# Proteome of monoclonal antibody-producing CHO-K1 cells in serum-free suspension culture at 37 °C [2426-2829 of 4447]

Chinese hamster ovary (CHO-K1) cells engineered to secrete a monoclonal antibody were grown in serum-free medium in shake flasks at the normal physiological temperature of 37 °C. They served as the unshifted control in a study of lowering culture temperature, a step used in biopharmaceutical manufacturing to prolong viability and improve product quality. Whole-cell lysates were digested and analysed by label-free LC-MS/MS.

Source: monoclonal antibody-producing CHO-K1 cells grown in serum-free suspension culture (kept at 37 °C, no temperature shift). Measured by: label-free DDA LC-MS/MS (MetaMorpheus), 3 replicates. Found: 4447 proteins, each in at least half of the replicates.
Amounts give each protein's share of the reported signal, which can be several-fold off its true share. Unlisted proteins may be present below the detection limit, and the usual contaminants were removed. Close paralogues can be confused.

Rank	Gene	Protein name	Abundance (ppm)	Detected in
2426	Carhsp1	Calcium-regulated heat-stable protein 1	65	3/3
2427	I79_015350	Uncharacterized aarF domain-containing protein kinase 5	65	3/3
2428	I79_008172	Perilipin	65	3/3
2429	I79_021014	Golgin subfamily A member 2	65	3/3
2430	Tspan6	Tetraspanin	65	3/3
2431	Oxa1l	Mitochondrial inner membrane protein OXA1L	65	3/3
2432	I79_014743	Rho-associated protein kinase 1	64	3/3
2433	Hs1bp3	HCLS1-binding protein 3	64	3/3
2434	I79_018880	DNA-binding protein A	64	3/3
2435	LOC113832635	BET1 homolog	64	3/3
2436	Snrpb2	U2 small nuclear ribonucleoprotein B	64	3/3
2437	I79_010339	ARF GTPase-activating protein GIT2	64	3/3
2438	I79_023295	Eukaryotic elongation factor 2 kinase	64	3/3
2439	Pnpo	pyridoxal 5'-phosphate synthase	64	3/3
2440	I79_016304	Multiple PDZ domain protein	64	3/3
2441	I79_004690	Eukaryotic translation initiation factor 5	64	3/3
2442	I79_014012	Cysteine and glycine-rich protein 2	64	3/3
2443	I79_009464	Large ribosomal subunit protein uL22m	64	3/3
2444	I79_024830	Breast cancer anti-estrogen resistance protein 3	64	3/3
2445	I79_012199	Ras-related GTP-binding protein	64	3/3
2446	Apip	Methylthioribulose-1-phosphate dehydratase	64	3/3
2447	I79_024882	non-specific serine/threonine protein kinase	64	3/3
2448	I79_009189	Ubiquitin-conjugating enzyme E2 R1	64	3/3
2449	I79_020929	Glutamate-rich WD repeat-containing protein 1	64	3/3
2450	Hddc3	Guanosine-3',5'-bis(diphosphate) 3'-pyrophosphohydrolase MESH1	64	3/3
2451	I79_012179	PHD finger protein 3	64	2/3
2452	I79_007217	TBC1 domain family member 5	64	3/3
2453	I79_007064	F-actin-capping protein subunit alpha	64	3/3
2454	I79_010621	Glutamate--cysteine ligase	64	3/3
2455	I79_010104	DNA replication complex GINS protein SLD5	63	3/3
2456	Pfdn6	Prefoldin subunit 6	63	3/3
2457	I79_014621	Peptidyl-prolyl cis-trans isomerase	63	3/3
2458	I79_007938	C-jun-amino-terminal kinase-interacting protein 3	63	3/3
2459	LOC100756398	Cytochrome c oxidase assembly factor 7	63	3/3
2460	Slc25a22	Mitochondrial glutamate carrier 1	63	3/3
2461	Dnajb12	DnaJ heat shock protein family (Hsp40) member B12	63	3/3
2462	I79_007287	Mitochondrial fission 1 protein	63	3/3
2463	Rap1a	small monomeric GTPase	63	3/3
2464	I79_021192	Density-regulated protein	63	3/3
2465	I79_002383	Nuclear protein localization protein 4-like	63	3/3
2466	I79_017464	Integrin-linked kinase-associated serine/threonine phosphatase 2C	63	3/3
2467	I79_011950	Ribosome production factor 1	63	3/3
2468	Mrfap1	MORF4 family-associated protein 1	63	3/3
2469	Atpaf1	ATP synthase mitochondrial F1 complex assembly factor 1	63	3/3
2470	Nde1	Nuclear distribution protein nudE homolog 1 isoform X1	63	3/3
2471	Tmem33	Transmembrane protein 33	63	3/3
2472	I79_009208	WD repeat-containing protein 18	63	3/3
2473	Bpnt1	3'(2'),5'-bisphosphate nucleotidase 1	62	3/3
2474	Gtf3c3	General transcription factor 3C polypeptide 3	62	3/3
2475	Ppil4	Peptidyl-prolyl cis-trans isomerase	62	3/3
2476	Pdcl3	Phosducin-like protein 3	62	3/3
2477	Mrps11	28S ribosomal protein S11, mitochondrial	62	3/3
2478	I79_021194	Huntingtin-interacting protein 1-related protein	62	3/3
2479	LOC100770709	Heterogeneous nuclear ribonucleoprotein G	62	3/3
2480	I79_023897	39S ribosomal protein L43, mitochondrial	62	3/3
2481	Psmf1	Proteasome inhibitor PI31 subunit	62	3/3
2482	Sugp1	SURP and G-patch domain containing 1	62	3/3
2483	I79_014196	Nucleoredoxin	62	3/3
2484	I79_011787	Kinase D-interacting substrate of 220 kDa	62	3/3
2485	I79_007038	ubiquitinyl hydrolase 1	62	3/3
2486	I79_020139	Neudesin	62	3/3
2487	Rbbp5	RB binding protein 5, histone lysine methyltransferase complex subunit	62	3/3
2488	Phyh	phytanoyl-CoA dioxygenase	62	3/3
2489	Mapk14	mitogen-activated protein kinase	62	3/3
2490	I79_010466	2-oxoglutarate and iron-dependent oxygenase domain-containing protein 1	62	3/3
2491	Ubr2	E3 ubiquitin-protein ligase	62	3/3
2492	I79_021144	Canalicular multispecific organic anion transporter 1	62	2/3
2493	Chaf1a	Chromatin assembly factor 1 subunit A	62	3/3
2494	I79_011929	GA-binding protein alpha chain	62	3/3
2495	I79_023638	Centromere-associated protein E	62	3/3
2496	I79_019430	Focal adhesion kinase 1	62	3/3
2497	Nelfb	Negative elongation factor B	62	3/3
2498	I79_010204	Signal recognition particle 14 kDa protein	62	3/3
2499	I79_003425	Phosphatidylinositol 4-kinase type 2	61	3/3
2500	I79_003329	Cell division cycle protein 16-like	61	3/3
2501	I79_019994	Beta-1,4-galactosyltransferase 1	61	2/3
2502	I79_009027	Septin-5	61	3/3
2503	I79_014308	mRNA turnover protein 4-like	61	3/3
2504	Gpat3	Glycerol-3-phosphate acyltransferase 3	61	3/3
2505	Vps4a	vesicle-fusing ATPase	61	3/3
2506	Ndufaf5	Arginine-hydroxylase NDUFAF5, mitochondrial	61	3/3
2507	I79_010856	Pentatricopeptide repeat-containing protein 3, mitochondrial	61	3/3
2508	I79_000174	Disintegrin and metalloproteinase domain-containing protein 10	61	3/3
2509	I79_010924	Reticulon-4	61	3/3
2510	I79_020780	Cysteine-rich protein 1	61	3/3
2511	Nusap1	Nucleolar and spindle-associated protein 1	61	3/3
2512	Micos10	MICOS complex subunit MIC10	61	3/3
2513	I79_016170	CDK5 regulatory subunit-associated protein 2	61	3/3
2514	I79_005693	Large ribosomal subunit protein mL45	61	3/3
2515	I79_000831	Protein SON	61	3/3
2516	Twsg1	Twisted gastrulation BMP signaling modulator 1	61	3/3
2517	I79_010881	Ubiquitin-conjugating enzyme E2 Z	61	3/3
2518	I79_014730	Striatin	60	3/3
2519	I79_004315	CAP-Gly domain-containing linker protein 1	60	3/3
2520	Cetn3	Centrin-3	60	3/3
2521	I79_009654	Cell division cycle protein 27 homolog	60	3/3
2522	Gcc1	GRIP and coiled-coil domain containing 1	60	3/3
2523	I79_007372	peptidylprolyl isomerase	60	3/3
2524	LOC100755061	Swi5-dependent recombination DNA repair protein 1 homolog	60	3/3
2525	Sdad1	Protein SDA1	60	3/3
2526	Ints13	Cell cycle regulator Mat89Bb-like	60	3/3
2527	I79_017657	Sulfatase-modifying factor 2	60	3/3
2528	I79_024026	ATP-dependent DNA helicase 2 subunit 1	60	3/3
2529	I79_025282	sulfate adenylyltransferase	60	3/3
2530	I79_008209	tRNA-dihydrouridine(47) synthase	60	3/3
2531	I79_006582	[histone H3]-trimethyl-L-lysine(4) demethylase	60	2/3
2532	I79_013500	SWI/SNF complex subunit SMARCC2	60	3/3
2533	LOC100768693	Cathepsin L1	60	3/3
2534	I79_004074	V-type proton ATPase subunit D	60	3/3
2535	I79_009156	Receptor expression-enhancing protein	60	3/3
2536	Tubgcp3	Gamma-tubulin complex component 3	60	3/3
2537	I79_014545	Golgi-associated PDZ and coiled-coil motif-containing protein	60	3/3
2538	Mrpl21	Large ribosomal subunit protein bL21m	60	3/3
2539	I79_017601	Dr1-associated corepressor	60	3/3
2540	Galm	Aldose 1-epimerase	60	3/3
2541	I79_019749	Multifunctional methyltransferase subunit TRM112-like protein	60	3/3
2542	I79_004461	Beta-galactosidase	60	3/3
2543	I79_002799	Mitochondrial 2-oxoglutarate/malate carrier protein	59	3/3
2544	Rab5a	small monomeric GTPase	59	3/3
2545	I79_021637	Vacuolar protein sorting-associated protein 13A	59	3/3
2546	Cdipt	CDP-diacylglycerol--inositol 3-phosphatidyltransferase	59	3/3
2547	I79_006587	Cat eye syndrome critical region protein 5-like	59	3/3
2548	I79_004121	Alkylglycerone-phosphate synthase	59	3/3
2549	H671_1g1417	Spartin	59	3/3
2550	Mrps23	28S ribosomal protein S23, mitochondrial	59	3/3
2551	I79_014893	Down syndrome critical region protein 3-like	59	3/3
2552	I79_011045	Afadin	59	3/3
2553	I79_003253	Collagen alpha-5(VI) chain	59	2/3
2554	I79_018853	AP complex subunit sigma	59	3/3
2555	I79_014646	60 kDa SS-A/Ro ribonucleoprotein	59	3/3
2556	I79_005886	Ferredoxin-2, mitochondrial	59	3/3
2557	I79_015852	Malonyl CoA-acyl carrier protein transacylase, mitochondrial	59	3/3
2558	Mrps15	Small ribosomal subunit protein uS15m	59	3/3
2559	Rhoc	Rho-related GTP-binding protein RhoC	59	3/3
2560	I79_003102	ribonuclease Z	59	3/3
2561	Kdm5c	[histone H3]-trimethyl-L-lysine(4) demethylase	59	2/3
2562	Zhx2	Zinc fingers and homeoboxes 2	59	3/3
2563	I79_026192	Vesicle-fusing ATPase	59	3/3
2564	I79_014649	Glutaredoxin-2, mitochondrial	58	3/3
2565	Sacs	Sacsin	58	3/3
2566	I79_001409	procollagen-proline 3-dioxygenase	58	3/3
2567	I79_019957	RNA binding protein fox-1 homolog	58	3/3
2568	I79_024765	Actin-related protein 2	58	3/3
2569	I79_006200	NF-kappa-B-repressing factor	58	3/3
2570	I79_020398	long-chain-fatty-acid--CoA ligase	58	3/3
2571	I79_014633	F-box only protein 6	58	3/3
2572	Osbpl9	Oxysterol-binding protein	58	3/3
2573	Fdft1	Squalene synthase	58	3/3
2574	Fkbp14	peptidylprolyl isomerase	58	3/3
2575	Nup62	Nuclear pore glycoprotein p62	58	3/3
2576	I79_016901	Bifunctional lysine-specific demethylase and histidyl-hydroxylase	58	3/3
2577	Tor1a	Torsin	58	3/3
2578	I79_025978	ATP-dependent RNA helicase DHX8	58	3/3
2579	Slc16a1	Monocarboxylate transporter 1	58	3/3
2580	I79_008045	Ras-related protein Rab-13	58	3/3
2581	Cdk7	Cyclin-dependent kinase 7	58	3/3
2582	I79_009837	Rapamycin-insensitive companion of mTOR	58	2/3
2583	I79_013747	Nuclear migration protein nudC	58	3/3
2584	I79_010306	Translocation protein SEC62	58	3/3
2585	LOC100770947	Kinesin-like protein KIF1B	58	3/3
2586	Prkag1	5'-AMP-activated protein kinase subunit gamma-1	58	3/3
2587	I79_015471	Rho guanine nucleotide exchange factor 18	58	3/3
2588	I79_011220	General transcription and DNA repair factor IIH helicase subunit XPB	58	3/3
2589	Chd8	Chromodomain-helicase-DNA-binding protein 8	58	3/3
2590	Rnf214	RING finger protein 214	58	3/3
2591	I79_002899	Formin-binding protein 4	58	3/3
2592	I79_012278	Putative RNA-binding protein 3	58	3/3
2593	I79_006575	Serine/threonine-protein kinase WNK1	58	3/3
2594	Mre11	Double-strand break repair protein	58	3/3
2595	I79_006877	WD repeat-containing protein 3	58	3/3
2596	Timm17b	Mitochondrial import inner membrane translocase subunit TIM17	58	3/3
2597	I79_016182	Sodium/hydrogen exchanger	58	3/3
2598	Ntpcr	Nucleoside-triphosphatase C1orf57	57	3/3
2599	I79_011090	Negative elongation factor A	57	3/3
2600	I79_006077	Lipoprotein lipase	57	3/3
2601	I79_009990	Pirin	57	3/3
2602	I79_011171	Alpha-methylacyl-CoA racemase	57	3/3
2603	Dpm3	Dolichol-phosphate mannosyltransferase subunit 3	57	3/3
2604	Rap2b	Ras-related protein Rap-2	57	3/3
2605	ABCB1	ATP-dependent translocase ABCB1	57	3/3
2606	I79_015674	Ras-related protein Rab-23	57	3/3
2607	I79_018184	Agrin	57	3/3
2608	I79_016254	Malignant T cell amplified sequence 1	57	3/3
2609	I79_023778	Ubiquitin domain-containing protein UBFD1	57	3/3
2610	I79_005760	Serine/threonine-protein phosphatase	57	3/3
2611	Dhcr7	7-dehydrocholesterol reductase	57	3/3
2612	Cstf1	Cleavage stimulation factor 50 kDa subunit	57	3/3
2613	Commd2	COMM domain containing 2	57	3/3
2614	Rtn4ip1	Reticulon-4-interacting protein 1	57	3/3
2615	Srek1	Splicing factor, arginine/serine-rich 12	57	3/3
2616	Vps53	Vacuolar protein sorting-associated protein 53 homolog	57	3/3
2617	Plscr3	Phospholipid scramblase	56	3/3
2618	I79_018439	Adaptin ear-binding coat-associated protein 1	56	3/3
2619	I79_010129	non-specific serine/threonine protein kinase	56	3/3
2620	I79_006423	Pre-rRNA-processing protein TSR2 homolog	56	3/3
2621	I79_014417	protein-tyrosine-phosphatase	56	3/3
2622	I79_013985	Transcription elongation factor A protein 1	56	3/3
2623	I79_006016	C-4 methylsterol oxidase	56	3/3
2624	I79_016997	28S ribosomal protein S35, mitochondrial	56	3/3
2625	I79_004410	Chromobox protein-like 3	56	3/3
2626	Mri1	Methylthioribose-1-phosphate isomerase	56	3/3
2627	I79_004311	Direct IAP-binding protein with low pI	56	3/3
2628	Ints4	Integrator complex subunit 4	56	3/3
2629	I79_017317	Tetratricopeptide repeat protein 5	56	3/3
2630	Klc4	Kinesin light chain	56	3/3
2631	Aspscr1	Tether containing UBX domain for GLUT4	56	3/3
2632	I79_003518	Palmitoyl-protein thioesterase ABHD10, mitochondrial	56	3/3
2633	I79_010661	Calcium uniporter protein	56	3/3
2634	Bag5	BAG family molecular chaperone regulator 5	56	3/3
2635	Smndc1	Survival of motor neuron-related-splicing factor 30	56	3/3
2636	I79_017241	Phosphorylase b kinase regulatory subunit	56	3/3
2637	I79_013391	Abhydrolase domain-containing protein 4	55	3/3
2638	I79_019261	ADP-ribosylation factor-like protein 1	55	3/3
2639	I79_016641	Trans-1,2-dihydrobenzene-1,2-diol dehydrogenase	55	3/3
2640	Wdr74	WD repeat domain 74	55	3/3
2641	I79_018198	tRNA pseudouridine synthase	55	3/3
2642	I79_010352	acetyl-CoA carboxylase	55	3/3
2643	I79_005195	Striatin-3	55	3/3
2644	I79_015986	Cohesin subunit SA	55	3/3
2645	I79_018415	Telomeric repeat-binding factor 2-interacting protein 1	55	3/3
2646	I79_012753	uridine/cytidine kinase	55	3/3
2647	I79_019990	DnaJ homolog subfamily A member 1	55	3/3
2648	Man1a2	alpha-1,2-Mannosidase	55	3/3
2649	I79_000989	ubiquitinyl hydrolase 1	55	3/3
2650	I79_018647	Exosome complex component RRP45	55	3/3
2651	I79_021583	Lysosome membrane protein 2	55	3/3
2652	Rnaseh2c	Ribonuclease H2 subunit C	55	3/3
2653	I79_002751	DNA-directed RNA polymerase subunit	55	3/3
2654	I79_002173	Zinc finger SWIM domain-containing protein KIAA0913	55	3/3
2655	Eml3	Echinoderm microtubule-associated protein-like 3	55	3/3
2656	I79_019851	DnaJ-like subfamily A member 2	55	3/3
2657	Bnip1	BCL2 interacting protein 1	55	3/3
2658	Kpna4	Importin subunit alpha	55	3/3
2659	Enoph1	Enolase-phosphatase E1	54	3/3
2660	I79_024867	Protein PAT1 homolog 1	54	3/3
2661	I79_016920	Rho guanine nucleotide exchange factor 1	54	3/3
2662	Tinagl1	Tubulointerstitial nephritis antigen like 1	54	3/3
2663	I79_001571	Thyroid adenoma-associated protein	54	3/3
2664	LOC100765163	D-dopachrome decarboxylase	54	3/3
2665	Ufc1	Ubiquitin-fold modifier-conjugating enzyme 1	54	3/3
2666	I79_022778	GCS light chain	54	3/3
2667	Ncaph2	Condensin-2 complex subunit H2	54	3/3
2668	Cwc15	Spliceosome-associated protein CWC15 homolog	54	3/3
2669	I79_011909	DNA-directed RNA polymerase I subunit RPA49	54	3/3
2670	I79_025138	Nucleolar protein 9	54	3/3
2671	Mrpl4	Large ribosomal subunit protein uL4m	54	3/3
2672	Fuca1	Alpha-L-fucosidase	54	3/3
2673	I79_012818	Glycine cleavage system H protein, mitochondrial	54	3/3
2674	Mrpl48	39S ribosomal protein L48, mitochondrial	54	3/3
2675	I79_024232	RNA 3'-terminal phosphate cyclase	54	3/3
2676	I79_001847	medium-chain acyl-CoA dehydrogenase	54	3/3
2677	I79_003078	phenylalanine--tRNA ligase	54	3/3
2678	H671_5g15038	Cold-inducible RNA-binding protein	54	3/3
2679	Lamb2	Laminin subunit beta-2	54	3/3
2680	I79_005413	Spermine synthase	54	3/3
2681	Phpt1	14 kDa phosphohistidine phosphatase	54	3/3
2682	I79_002440	Essential for reactive oxygen species protein	54	3/3
2683	Nmnat1	Nicotinamide-nucleotide adenylyltransferase	54	3/3
2684	Cmtr1	Cap-specific mRNA (nucleoside-2'-O-)-methyltransferase 1	54	3/3
2685	I79_004054	Exonuclease 3'-5' domain-containing protein 2	53	3/3
2686	I79_005804	Enhanced at puberty protein 1	53	3/3
2687	I79_010531	Zinc finger RNA-binding protein	53	3/3
2688	Aar2	Protein AAR2 homolog	53	3/3
2689	I79_018625	Prefoldin subunit 1	53	3/3
2690	I79_017384	Eukaryotic initiation factor 4A-III	53	3/3
2691	Septin3	Neuronal-specific septin-3	53	3/3
2692	Ppcs	Phosphopantothenate--cysteine ligase	53	3/3
2693	I79_025116	NADH dehydrogenase [ubiquinone] 1 beta subcomplex subunit 9	53	3/3
2694	I79_020617	Charged multivesicular body protein 5	53	3/3
2695	I79_009787	39S ribosomal protein L18, mitochondrial	53	3/3
2696	I79_001096	Isobutyryl-CoA dehydrogenase, mitochondrial	53	3/3
2697	Myd88	Myeloid differentiation primary response protein MyD88	53	3/3
2698	Fosl1	FOS like 1, AP-1 transcription factor subunit	53	3/3
2699	H671_1g1785	Calcineurin subunit B type 1	53	3/3
2700	I79_014152	Ribonuclease H2 subunit B	53	3/3
2701	I79_007947	Hydroxyacylglutathione hydrolase, mitochondrial	53	3/3
2702	I79_016449	U6 snRNA-associated Sm-like protein LSm2	53	3/3
2703	Pnkp	Bifunctional polynucleotide phosphatase/kinase	53	3/3
2704	LOC103159882	Protein transport protein Sec61 subunit gamma	53	3/3
2705	H671_1g2776	Sialidase-1	53	3/3
2706	Cdk9	Cell division protein kinase 9	53	3/3
2707	I79_016081	DNA polymerase	53	3/3
2708	I79_008479	Eukaryotic translation elongation factor 1 epsilon-1	53	3/3
2709	I79_016739	Uncharacterized protein	52	3/3
2710	Hnrnph3	Heterogeneous nuclear ribonucleoprotein H3	52	3/3
2711	I79_004790	Bifunctional arginine demethylase and lysyl-hydroxylase JMJD6	52	3/3
2712	Zwilch	Protein zwilch	52	3/3
2713	I79_022871	WW domain-binding protein 4	52	3/3
2714	I79_003148	Transmembrane protein 209	52	3/3
2715	I79_010535	Golgi phosphoprotein 3	52	3/3
2716	I79_001859	Ras and Rab interactor 2	52	3/3
2717	I79_002655	L-methionine (R)-S-oxide reductase	52	3/3
2718	I79_012422	long-chain-fatty-acid--CoA ligase	52	3/3
2719	QTRT2	Queuine tRNA-ribosyltransferase accessory subunit 2	52	3/3
2720	I79_010850	RING finger protein 103	52	3/3
2721	I79_013357	Golgi SNAP receptor complex member 1	52	3/3
2722	I79_008061	Interleukin enhancer-binding factor 2	52	3/3
2723	I79_010095	IkappaB kinase	52	3/3
2724	I79_002561	Transmembrane protein 214	52	3/3
2725	Bcap29	B-cell receptor-associated protein	52	3/3
2726	Mical3	F-actin monooxygenase	52	3/3
2727	Cnrip1	CB1 cannabinoid receptor-interacting protein 1	52	3/3
2728	Cc2d1a	Coiled-coil and C2 domain containing 1A	52	3/3
2729	I79_004215	40S ribosomal protein SA	52	3/3
2730	I79_006117	40S ribosomal protein S2	52	3/3
2731	Vamp7	Vesicle-associated membrane protein 7	52	3/3
2732	Kri1	Protein KRI1 homolog	52	3/3
2733	I79_021198	Acetyl-CoA carboxylase 1	51	3/3
2734	I79_002295	Dihydroxyacetone phosphate acyltransferase	51	3/3
2735	I79_015729	Small nuclear ribonucleoprotein G	51	3/3
2736	I79_005532	Ras-related protein Ral-B	51	3/3
2737	I79_021362	Tripeptidyl-peptidase 2	51	3/3
2738	I79_000575	Renin receptor	51	3/3
2739	I79_004289	Anaphase-promoting complex subunit 5	51	3/3
2740	I79_012127	Histidine triad nucleotide-binding protein 2	51	3/3
2741	Mrps21	28S ribosomal protein S21	51	3/3
2742	Wdr37	WD repeat-containing protein 37	51	3/3
2743	I79_009779	RNA-binding protein 26	51	3/3
2744	Katna1	Katanin p60 ATPase-containing subunit A1	51	3/3
2745	I79_008062	Biogenesis of lysosome-related organelles complex 1 subunit 7	51	3/3
2746	Cyria	CYFIP-related Rac1 interactor A	51	3/3
2747	Chtf18	Chromosome transmission fidelity factor 18	51	3/3
2748	Nck2	Cytoplasmic protein	51	3/3
2749	I79_022519	glutathione transferase	51	3/3
2750	I79_016946	Myosin-VI	51	3/3
2751	I79_002267	RNA binding motif protein 34	51	3/3
2752	I79_007264	Heat shock protein beta-1	51	3/3
2753	I79_005539	Ferrochelatase	51	3/3
2754	I79_001225	Ras-related protein Rab-35	51	3/3
2755	I79_024351	Peroxisomal N(1)-acetyl-spermine/spermidine oxidase	51	3/3
2756	I79_019534	Cutaneous T-cell lymphoma-associated antigen 5-like	51	3/3
2757	I79_006825	Disco-interacting protein 2-like A	51	3/3
2758	Snx33	Sorting nexin	50	3/3
2759	Aasdhppt	L-aminoadipate-semialdehyde dehydrogenase-phosphopantetheinyl transferase	50	3/3
2760	Wdr13	WD repeat domain 13	50	3/3
2761	Gucy1a1	Guanylate cyclase soluble subunit alpha-1	50	3/3
2762	I79_015570	Scavenger receptor class B member 1	50	3/3
2763	I79_001063	Zinc finger protein 207	50	3/3
2764	Ppp1r11	E3 ubiquitin-protein ligase PPP1R11	50	3/3
2765	I79_010260	DNA polymerase epsilon subunit 3	50	3/3
2766	I79_015673	BAG family molecular chaperone regulator 2	50	3/3
2767	H671_3g11288	Tumor necrosis factor receptor type 1-associated DEATH domain protein	50	3/3
2768	I79_011632	CAP-Gly domain-containing linker protein 2	50	3/3
2769	Ncdn	Neurochondrin	50	3/3
2770	I79_014657	Uncharacterized protein C7orf50-like	50	3/3
2771	I79_014954	Autophagy-related protein 7	50	3/3
2772	I79_002367	Charged multivesicular body protein 6	50	3/3
2773	Lipa	Lipase	50	3/3
2774	Fkbp2	peptidylprolyl isomerase	50	3/3
2775	Cd81	Tetraspanin	50	3/3
2776	LOC100773890	Translational activator of cytochrome c oxidase 1	50	3/3
2777	Gemin2	Gem-associated protein 2	50	3/3
2778	Nudt12	NAD-capped RNA hydrolase NUDT12	50	3/3
2779	Rbbp6	E3 ubiquitin-protein ligase RBBP6 isoform X4	50	3/3
2780	I79_024656	Nucleoporin NUP188-like	50	3/3
2781	H671_5g15034	guanidinoacetate N-methyltransferase	50	3/3
2782	I79_003478	Fumarylacetoacetate hydrolase domain-containing protein 2A	50	3/3
2783	I79_022935	Dedicator of cytokinesis protein 1	50	2/3
2784	Cdc40	Cell division cycle 40	50	3/3
2785	Ndufaf7	Protein arginine methyltransferase NDUFAF7	50	3/3
2786	I79_002580	General transcription factor 3C polypeptide 2	50	3/3
2787	I79_001259	Golgi reassembly-stacking protein 2	50	3/3
2788	I79_004908	Protein-L-isoaspartate(D-aspartate) O-methyltransferase	50	3/3
2789	Ddx28	RNA helicase	50	3/3
2790	H671_1g2915	Guanine nucleotide-binding protein subunit beta-4	49	3/3
2791	Znrd2	Protein ZNRD2	49	3/3
2792	I79_004823	ADP-ribosylation factor-like protein 8A	49	3/3
2793	Ubxn6	UBX domain protein 6	49	3/3
2794	I79_007975	Glycerol-3-phosphate phosphatase	49	3/3
2795	I79_018372	Kinesin-like protein	49	3/3
2796	I79_002051	Protein cappuccino	49	3/3
2797	I79_001509	Vinexin	49	3/3
2798	Recql	ATP-dependent DNA helicase	49	3/3
2799	Asf1b	Anti-silencing function 1B histone chaperone	49	3/3
2800	Sfswap	Splicing factor SWAP	49	3/3
2801	Mrps33	Small ribosomal subunit protein mS33	49	3/3
2802	LOC100764225	PEST proteolytic signal-containing nuclear protein	49	3/3
2803	H671_4g12118	Ras-related protein Rab-3	49	3/3
2804	I79_001667	F-box/LRR-repeat protein 18	49	3/3
2805	I79_024625	Caspase-7	49	3/3
2806	I79_020918	ATP-citrate synthase	49	3/3
2807	Commd1	COMM domain-containing protein 1	49	3/3
2808	I79_025248	protein phosphatase methylesterase-1	49	3/3
2809	Ythdf1	YTH domain-containing family protein	49	3/3
2810	I79_000592	Peripheral plasma membrane protein CASK	49	3/3
2811	I79_010300	Protein kinase C iota type	49	3/3
2812	I79_021677	Charged multivesicular body protein 2b	49	3/3
2813	Fut11	Alpha-(1,3)-fucosyltransferase	49	3/3
2814	I79_001896	Protein KTI12 homolog	49	3/3
2815	I79_013906	Nucleoporin SEH1	49	3/3
2816	I79_020860	ubiquitinyl hydrolase 1	48	3/3
2817	I79_006242	Disks large-associated protein 5	48	3/3
2818	I79_010134	39S ribosomal protein L55, mitochondrial	48	3/3
2819	Ada	Adenosine deaminase	48	3/3
2820	I79_023067	Nucleoporin NUP188-like	48	3/3
2821	I79_024842	Kinesin-like protein KIF21A	48	3/3
2822	I79_015248	G-protein coupled receptor 143	48	3/3
2823	Chmp1a	Charged multivesicular body protein 1a	48	3/3
2824	I79_005151	BRISC and BRCA1-A complex member 1	48	3/3
2825	H671_3g9185	ATP-dependent RNA helicase	48	3/3
2826	I79_001555	Importin-11	48	3/3
2827	I79_010929	PrdX deacylase domain-containing protein 1	48	3/3
2828	I79_015874	Golgi-specific brefeldin A-resistance guanine nucleotide exchange factor 1	48	3/3
2829	I79_007495	E3 ubiquitin-protein ligase	48	3/3